Title: TIMM10B Mitochondrial import inner membrane translocase subunit in Sus scrofa

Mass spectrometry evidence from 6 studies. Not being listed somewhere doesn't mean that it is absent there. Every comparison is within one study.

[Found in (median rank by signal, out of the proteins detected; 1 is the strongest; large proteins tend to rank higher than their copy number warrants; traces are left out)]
- heart left ventricle  rank 2300 of 3500 (1 study)
- longissimus dorsi muscle  rank 2900 of 5100 (1 study)
- pancreas  rank 3400 of 6500 (2 studies, 3100 to 3800)
- liver  rank 3500 of 5600 (1 study)
- anterior pituitary cells  rank 4400 of 6400 (1 study)

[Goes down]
- 6 months vs 0 months old, large-body Lijiang pigs — longissimus dorsi muscle of large-body Lijiang pigs — 2.1-fold (n=3)
- 6 months vs 0 months old, small-body Lijiang pigs — longissimus dorsi muscle of small-body Lijiang pigs — 2.3-fold (n=3)